**Caenorhabditis elegans pkc-3 (Protein kinase C-like 3)**

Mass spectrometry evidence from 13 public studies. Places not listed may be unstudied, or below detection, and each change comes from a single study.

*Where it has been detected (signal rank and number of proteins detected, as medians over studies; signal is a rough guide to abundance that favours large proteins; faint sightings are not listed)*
whole animal: rank 2500 of 5000 (3 studies, 2200 to 3500)
whole body: rank 2800 of 5200 (4 studies, 2300 to 3500)
young adult: rank 2800 of 4900 (1 study)
whole organism: rank 3100 of 5100 (3 studies, 2200 to 3500)
L4 larva: rank 3600 of 6000 (1 study)

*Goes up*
insoluble protein aggregates from Caenorhabditis elegans | day 6 vs day 0, wild type | 5.6x (n=3)
insoluble fraction of lysate from non-synchronized hsp-17 deletion Caenorhabditis elegans heated at 37 °C | added Hsp16.2 vs no added chaperone | 3.2x (n=4)
insoluble fraction of lysate from non-synchronized hsp-17 deletion Caenorhabditis elegans heated at 37 °C | added Sip1 vs no added chaperone | 2.2x (n=4)